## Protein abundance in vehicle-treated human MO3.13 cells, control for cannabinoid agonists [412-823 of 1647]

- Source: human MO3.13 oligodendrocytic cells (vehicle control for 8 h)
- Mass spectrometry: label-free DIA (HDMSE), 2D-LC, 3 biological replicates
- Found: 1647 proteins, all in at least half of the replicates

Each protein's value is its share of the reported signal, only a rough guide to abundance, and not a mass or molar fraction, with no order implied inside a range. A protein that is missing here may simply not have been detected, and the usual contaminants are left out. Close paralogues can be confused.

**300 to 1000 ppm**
- ABCE1 [P61221]
- ACAA2 [P42765]
- ACLY [P53396]
- ACTR2 [P61160]
- ADSL [P30566]
- AK1/AK5 [P00568]
- AKAP9 [Q99996]
- AKR1B1/AKR1B15 [P15121]
- ALDH1A3 [P47895]
- ALDH2/ALDH1A2 [P05091]
- ALDH9A1 [P49189]
- ALDOC [P09972]
- ANP32B [Q92688]
- API5 [Q9BZZ5]
- ATG3 [Q9NT62]
- ATP5F1D [P30049]
- ATP5PD [O75947]
- ATP5PF [P18859]
- BAG6 [P46379]
- BCAT1 [P54687]
- BCLAF1 [Q9NYF8]
- CACYBP [Q9HB71]
- CAND1 [Q86VP6]
- CANX [P27824]
- CCDC178 [Q5BJE1]
- CCDC6 [Q16204]
- CDC37 [Q16543]
- CDC5L [Q99459]
- CEP290 [O15078]
- CEP89 [Q96ST8]
- CFL2 [Q9Y281]
- CHORDC1/TRPM6 [Q9UHD1]
- CIAPIN1 [Q6FI81]
- CKB [P12277]
- CLTCL1 [P53675]
- COPE [O14579]
- CORO1C [Q9ULV4]
- COX6B1 [P14854]
- CRABP2 [P29373]
- CTBP1 [Q13363]
- CTPS1 [P17812]
- CTSD [P07339]
- CYB5A [P00167]
- DBN1 [Q16643]
- DDB1 [Q16531]
- DDX17 [Q92841]
- DDX18 [Q9NVP1]
- DDX19A/DDX19B/DDX25 [Q9NUU7]
- DDX39A [O00148]
- DDX3X/DDX3Y [O00571]
- DDX5 [P17844]
- DEK [P35659]
- DLD [P09622]
- DNAH11 [Q96DT5]
- DNAJC8 [O75937]
- DNAJC9 [Q8WXX5]
- DNM2 [P50570]
- DPYSL2 [Q16555]
- DSTN [P60981]
- DUT [P33316]
- ECHS1 [P30084]
- EDC4 [Q6P2E9]
- EEF1B2 [P24534]
- EIF2S3 [P41091]
- EIF3E [P60228]
- EIF4A2 [Q14240]
- EIF4B [P23588]
- EIF4G1 [Q04637]
- EMC2 [Q15006]
- ENO2 [P09104]
- EPRS1 [P07814]
- ERH [P84090]
- ERP29/MYO7A [P30040]
- EWSR1 [Q01844]
- FBL [P22087]
- FBLL1 [A6NHQ2]
- FKBP10 [Q96AY3]
- FLNB [O75369]
- FXR1 [P51114]
- GARS1 [P41250]
- GAS2L2 [Q8NHY3]
- GATM [P50440]
- GCSH [P23434]
- GDI1 [P31150]
- GGT2P/GGT3P [P36268]
- GLO1 [Q04760]
- GLRX [P35754]
- GLRX3 [O76003]
- GLUD1 [P00367]
- GMPS [P49915]
- GOLGA3 [Q08378]
- GTF2I/GTF2IRD2B/GTF2IRD2 [P78347]
- GTF3C1 [Q12789]
- H3-4/H3-5 [Q16695]
- HDDC3 [Q8N4P3]
- HMGB2 [P26583]
- HMGCS1/HMGCS2 [Q01581]
- HMGN2 [P05204]
- HNRNPA0 [Q13151]
- HNRNPF [P52597]
- HSPA2 [P54652]
- HSPA7 [P48741]
- IARS2 [Q9NSE4]
- IDH2 [P48735]
- IGF2BP3 [O00425]
- INA [Q16352]
- ITCH [Q96J02]
- KCTD12/KCTD16/KCTD8 [Q96CX2]
- KIF5B [P33176]
- KLC1/KLC4/KLC3 [Q07866]
- LASP1 [Q14847]
- LDHC [P07864]
- LMNA [P02545]
- LMNB2 [Q03252]
- LUC7L [Q9NQ29]
- MACROD1 [Q9BQ69]
- MAGED2 [Q9UNF1]
- MAP2 [P11137]
- MAP2K2 [P36507]
- MARCKS [P29966]
- MAT2A [P31153]
- MCM3 [P25205]
- MCM6 [Q14566]
- MDH1 [P40925]
- METAP1 [P53582]
- MEX3D [Q86XN8]
- MIF [P14174]
- MRPL49 [Q13405]
- MRPL50 [Q8N5N7]
- MRPS16 [Q9Y3D3]
- MSH2 [P43246]
- MSN [P26038]
- MTREX [P42285]
- MYCBP [Q99417]
- NACAD [O15069]
- NAP1L4 [Q99733]
- NDUFS2 [O75306]
- NDUFS8 [O00217]
- NGFR [P08138]
- NIN [Q8N4C6]
- NME1 [P15531]
- NNT [Q13423]
- NOP56 [O00567]
- NSUN2 [Q08J23]
- NUDC [Q9Y266]
- NUDT21 [O43809]
- NUDT5 [Q9UKK9]
- OAT [P04181]
- OTUB1 [Q96FW1]
- P4HA1 [P13674]
- PABPC4 [Q13310]
- PAFAH1B3 [Q15102]
- PAK2/PAK1 [Q13177]
- PARP8 [Q8N3A8]
- PDCD10 [Q9BUL8]
- PDCD5 [O14737]
- PDE4DIP [Q5VU43]
- PFDN4 [Q9NQP4]
- PGAM4 [Q8N0Y7]
- PHB2 [Q99623]
- PHGDH [O43175]
- PKLR [P30613]
- PLOD3 [O60568]
- PNN [Q9H307]
- POGLUT3 [Q7Z4H8]
- PPA1/PPA2 [Q15181]
- PPP2R1B [P30154]
- PRDX3 [P30048]
- PRDX4 [Q13162]
- PREP [P48147]
- PRMT1/PRMT8 [Q99873]
- PRPF4 [O43172]
- PRPF40A [O75400]
- PRPF8 [Q6P2Q9]
- PRPS1/PRPS1L1 [P60891]
- PSAP [P07602]
- PSAT1 [Q9Y617]
- PSMA3 [P25788]
- PSMA4 [P25789]
- PSMA6 [P60900]
- PSMB2 [P49721]
- PSMC6 [P62333]
- PSME2 [Q9UL46]
- PSME3IP1 [Q9GZU8]
- QARS1 [P47897]
- QPRT [Q15274]
- RAB11B/RAB11A [Q15907]
- RAD23B [P54727]
- RANBP3 [Q9H6Z4]
- RARS1 [P54136]
- RBBP4 [Q09028]
- RBM39 [Q14498]
- RCC2 [Q9P258]
- RCN3 [Q96D15]
- RHOA/RHOC [P61586]
- RIC8A/RIC8B [Q9NPQ8]
- RPL10L [Q96L21]
- RPL11 [P62913]
- RPL22/RPL22L1 [P35268]
- RPL24 [P83731]
- RPL28 [P46779]
- RPL35 [P42766]
- RPL35A [P18077]
- RPL36 [Q9Y3U8]
- RPL37A/RPL37AP8 [P61513]
- RPL38 [P63173]
- RPL6 [Q02878]
- RPL9 [P32969]
- RPLP2 [P05387]
- RPN1 [P04843]
- RPS19 [P39019]
- RPS21 [P63220]
- RPS23 [P62266]
- RPS27A/UBC/UBA52 [P62979]
- RPS5 [P46782]
- RPS6 [P62753]
- RTCB [Q9Y3I0]
- RTN4 [Q9NQC3]
- RTRAF [Q9Y224]
- RUVBL2 [Q9Y230]
- SAFB [Q15424]
- SAR1A/SAR1B [Q9NR31]
- SEC23A [Q15436]
- SEPTIN2 [Q15019]
- SEPTIN7 [Q16181]
- SEPTIN9 [Q9UHD8]
- SERPINI1 [Q99574]
- SF3B2 [Q13435]
- SH2D1B [O14796]
- SHMT2 [P34897]
- SKP1 [P63208]
- SLIRP [Q9GZT3]
- SMAP [O00193]
- SMARCC1 [Q92922]
- SMARCE1 [Q969G3]
- SNRNP70 [P08621]
- SNRPD3 [P62318]
- SOD1 [P00441]
- SRRT [Q9BXP5]
- SRSF1 [Q07955]
- SRSF9 [Q13242]
- SSBP1 [Q04837]
- SSRP1 [Q08945]
- SUPT5H [O00267]
- SUPT6H [Q7KZ85]
- TAF15 [Q92804]
- TAGLN2 [P37802]
- TCEA1/TCEA2 [P23193]
- TECR [Q9NZ01]
- TUBA1A/TUBA3C/TUBA3D/… [Q71U36]
- TUBB1 [Q9H4B7]
- TUBB3 [Q13509]
- TUBB8 [Q3ZCM7]
- TUT7 [Q5VYS8]
- UBE2I [P63279]
- UBE2M [P61081]
- UBE2V1 [Q13404]
- UBE2V2 [Q15819]
- USP10 [Q14694]
- USP5 [P45974]
- VPS35/COX10 [Q96QK1]
- VPS4A [Q9UN37]
- XPO7 [Q9UIA9]
- XRCC6 [P12956]
- YARS1/IFNL2 [P54577]
- YTHDF2 [Q9Y5A9]
- YWHAE [P62258]
- ZC3H15 [Q8WU90]
- ZMYM2 [Q9UBW7]
- ZNF207 [O43670]
- ZNF326 [Q5BKZ1]

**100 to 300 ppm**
- ACAD8 [Q9UKU7]
- ACAP2 [Q15057]
- ACAT1 [P24752]
- ACO2 [Q99798]
- ANKRD30B [Q9BXX2]
- ANXA11 [P50995]
- AP3S1 [Q92572]
- ATP5IF1 [Q9UII2]
- ATP5PB [P24539]
- ATP5PO [P48047]
- CAP2 [P40123]
- CAPZA2 [P47755]
- CAPZB [P47756]
- CAT [P04040]
- CC2D2A [Q9P2K1]
- CDH23 [Q9H251]
- CDK1/CDK2 [P06493]
- CHCHD3 [Q9NX63]
- CHMP5 [Q9NZZ3]
- CKAP4 [Q07065]
- CLNS1A [P54105]
- CNN2 [Q99439]
- COL3A1 [P02461]
- COPB2 [P35606]
- CORO7 [P57737]
- CROCC2 [H7BZ55]
- CRTAP [O75718]
- CTAGE1 [Q96RT6]
- CTNNAL1 [Q9UBT7]
- CTTN [Q14247]
- CUTA [O60888]
- CXorf49 [A8MYA2]
- DCTN2 [Q13561]
- DDAH1 [O94760]
- DDT [P30046]
- DDX21 [Q9NR30]
- DNAJA2 [O60884]
- EBNA1BP2 [Q99848]
- EHD1 [Q9H4M9]
- EIF3B [P55884]
- EIF3G [O75821]
- EIF4G3 [O43432]
- EIF5AL1 [Q6IS14]
- ELOC [Q15369]
- ETFB [P38117]
- EZR [P15311]
- FAF2 [Q96CS3]
- FH [P07954]
- FTSJ3 [Q8IY81]
- GNB2/GNB4/GNB3 [P62879]
- GOT2 [P00505]
- GPD2 [P43304]
- GSC2 [O15499]
- GSTO1 [P78417]
- H2BC19P/H2BC20P [Q6DRA6]
- HADHB [P55084]
- HMGB1P1 [B2RPK0]
- HSPA4L/CCDC51 [O95757]
- IDH1 [O75874]
- IPO4 [Q8TEX9]
- IQSEC2 [Q5JU85]
- JPT1 [Q9UK76]
- KLHL41 [O60662]
- KPNA2 [P52292]
- LIG1 [P18858]
- LMO7 [Q8WWI1]
- LSM2 [Q9Y333]
- LUC7L3 [O95232]
- LYST [Q99698]
- MAGOHB/MAGOH [Q96A72]
- MRPL4 [Q9BYD3]
- MT2A/MT1G/MT1X/… [P02795]
- MYDGF [Q969H8]
- NAXE [Q8NCW5]
- NDUFA9 [Q16795]
- NDUFV2 [P19404]
- NPEPPS/NPEPPSL1 [P55786]
- NUP93 [Q8N1F7]
- NUP98 [P52948]
- PABPC1L2A [Q5JQF8]
- PALLD [Q8WX93]
- PDCD6 [O75340]
- PDCD6IP [Q8WUM4]
- PDHB [P11177]
- PEPD [P12955]
- PLIN3 [O60664]
- PLOD1 [Q02809]
- PLOD2 [O00469]
- PPME1 [Q9Y570]
- PPP1CC [P36873]
- PPP2CA/PPP2CB [P67775]
- PPP2R2A/PPP2R2C [P63151]
- PPP2R2D [Q66LE6]
- PRDX5 [P30044]
- PRKAR2A/PRKAR2B [P13861]
- PRPF38A [Q8NAV1]
- PSMB4 [P28070]
- PSMB5 [P28074]
- PSMC1 [P62191]
- PSME3 [P61289]
- PYCR1 [P32322]
- Q6ZTK2 – Putative uncharacterized protein LOC400499
- RALGAPA2 [Q2PPJ7]
- RAP1A/RAP1B/RAP1BL [P62834]
- RBBP7 [Q16576]
- RBM3 [P98179]
- RNPS1 [Q15287]
- RPL17 [P18621]
- RPL18 [Q07020]
- RPL18A [Q02543]
- RPS14 [P62263]
- RPS16 [P62249]
- RPS9 [P46781]
- RRM1 [P23921]
- SAE1 [Q9UBE0]
- SLC25A31 [Q9H0C2]
- SLC3A2 [P08195]
- SMC1A [Q14683]
- SNAPIN [O95295]
- SNRPB/SNRPN [P14678]
- SP100 [P23497]
- SRP9 [P49458]
- SRSF10 [O75494]
- SRSF11 [Q05519]
- SRSF5 [Q13243]
- STAU1 [O95793]
- SUB1 [P53999]
- SUMO3/SUMO2/SUMO4 [P55854]
- SUZ12 [Q15022]
- TALDO1 [P37837]
- TIGAR [Q9NQ88]
- TPR/AGGF1 [P12270]
- TXNDC17 [Q9BRA2]
- UBAP2L [Q14157]
- UBQLN4/UBQLN2 [Q9NRR5]
- UCHL1 [P09936]
- UPF1 [Q92900]
- UQCRC1 [P31930]
- UQCRFS1/UQCRFS1P1 [P47985]
- WARS1 [P23381]
- XPO5 [Q9HAV4]